**Aminopeptidase N (VC_1494) in Vibrio cholerae [Q9KRY9]**

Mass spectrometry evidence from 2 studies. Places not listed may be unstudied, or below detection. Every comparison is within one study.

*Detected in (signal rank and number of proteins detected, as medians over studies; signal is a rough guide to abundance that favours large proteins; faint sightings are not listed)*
- cultured cells [no. 200 of 2200 (1 study)]

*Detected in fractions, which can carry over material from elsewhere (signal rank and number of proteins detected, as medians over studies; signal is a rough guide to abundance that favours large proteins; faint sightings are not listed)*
- cultured cells, membranes [no. 340 of 1700 (1 study)]

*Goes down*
- luxO knockout vs wild type [Vibrio cholerae cells]: 1.3-fold (n=4)